# USP11, Ubiquitin carboxyl-terminal hydrolase, Chlorocebus sabaeus

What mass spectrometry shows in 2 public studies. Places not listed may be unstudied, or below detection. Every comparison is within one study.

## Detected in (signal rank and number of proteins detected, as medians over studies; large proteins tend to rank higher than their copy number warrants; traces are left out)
  COS-7 cells	no. 2300 of 7900 (1 study)
  Vero E6 cells	no. 3200 of 6100 (1 study)
  Vero E6 cells (Chlorocebus sabaeus with Severe acute respiratory syndrome coronavirus 2)	no. 3900 of 6100 (1 study)

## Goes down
  SARS-CoV-2 infection (24 h) vs mock — Vero E6 African green monkey kidney cells — 1.4-fold (n=3)